== desA1 (Putative acyl-[acyl-carrier-protein] desaturase DesA1) in Mycobacterium tuberculosis ==

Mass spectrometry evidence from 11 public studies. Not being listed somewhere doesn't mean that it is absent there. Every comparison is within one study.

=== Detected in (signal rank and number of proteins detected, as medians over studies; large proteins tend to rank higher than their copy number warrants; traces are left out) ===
- cultured cells [rank 62 of 2000 (11 studies, middle half 20 to 160)]

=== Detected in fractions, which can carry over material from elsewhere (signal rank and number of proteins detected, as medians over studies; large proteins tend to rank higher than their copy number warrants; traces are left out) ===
- cultured cells, culture medium [rank 24 of 780 (1 study)]

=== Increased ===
- DETA/NO (20 h) vs untreated [Mycobacterium tuberculosis H37Rv cultured in Middlebrook 7H9 broth]: 2.1x (n=3)

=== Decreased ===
- corramycin (0.125x MIC, 5 d) vs DMSO [Mycobacterium tuberculosis H37Ra cells grown in 7H9 medium with OADC]: 2.5x (n=4)
- acid stress pH 4.5 vs pH 6.5 [cell lysate of Mycobacterium tuberculosis clinical isolate S169 cultures]: 4.5x (n=3)
- streptomycin and telaprevir vs streptomycin alone [culture supernatant of Mycobacterium tuberculosis]: 2x (n=3)